Plekhf2 (Pleckstrin homology domain-containing family F member 2) in Rattus norvegicus [B1WBV4]

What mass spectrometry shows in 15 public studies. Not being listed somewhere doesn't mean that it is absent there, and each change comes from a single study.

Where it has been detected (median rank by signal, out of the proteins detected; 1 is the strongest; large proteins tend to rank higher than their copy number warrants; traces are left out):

blood	rank 400 of 1400 (1 study)
kidney	rank 2000 of 7300 (3 studies, 1800 to 2800)
NR8383 cells	rank 2000 of 6000 (1 study)
lung	rank 2400 of 7600 (2 studies, 2000 to 2800)
glomerulus	rank 2600 of 6200 (1 study)
liver	rank 2600 of 5900 (2 studies, 2500 to 2700)
kidney tubules	rank 2800 of 5900 (1 study)
neurointermediate lobe of pituitary	rank 3600 of 7800 (1 study)
cardiomyocytes	rank 3600 of 5500 (1 study)
heart primordium	rank 4100 of 7200 (1 study)
primitive heart tube	rank 4100 of 7100 (1 study)
spinal cord	rank 5000 of 7100 (1 study)
INS-1E cells	rank 6100 of 10000 (1 study)

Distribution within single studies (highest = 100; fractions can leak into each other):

kidney 100, lung 77, skeletal muscle 27, testis 23
fractions of INS-1E cells: cytoplasm 100, whole 25, nucleus 9, membranes 3

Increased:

3 days of differentiation vs undifferentiated myoblasts — membrane-enriched fraction of rat L6 myoblast cell line differentiated into myotubes — 1.6x (n=3)
7-day myotubes vs undifferentiated myoblasts — membrane-enriched fraction of rat L6 myoblast cell line differentiated into myotubes — 2.1x (n=3)

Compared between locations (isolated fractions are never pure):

cytoplasm vs total lysate — Rattus norvegicus INS-1E cells — 2.8x higher (n=3)
leg muscle vs kidney — Rattus norvegicus — 3.5x lower (n=4)
testis vs kidney — Rattus norvegicus — 4.2x lower (n=4)

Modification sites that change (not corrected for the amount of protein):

S226 phosphorylation (B1WBV4): DNP vs untreated — differentiated rat L6 myotubes — 2.6x higher (n=4)
S226 phosphorylation (B1WBV4): aripiprazole vs untreated — differentiated rat L6 myotubes — 1.6x higher (n=4)
S226 phosphorylation (B1WBV4): hyperosmotic stress vs untreated — differentiated rat L6 myotubes — 2.6x higher (n=3)
S230 phosphorylation (B1WBV4): DNP vs untreated — differentiated rat L6 myotubes — 4.4x higher (n=4)
S230 phosphorylation (B1WBV4): aripiprazole vs untreated — differentiated rat L6 myotubes — 2x higher (n=4)
S230 phosphorylation (B1WBV4): AICAR and A-769662 vs untreated — differentiated rat L6 myotubes — 2.1x higher (n=3)
S230 phosphorylation (B1WBV4): thapsigargin vs untreated — differentiated rat L6 myotubes — 1.5x higher (n=4)
S230 phosphorylation (B1WBV4): hyperosmotic stress vs untreated — differentiated rat L6 myotubes — 2.7x higher (n=3)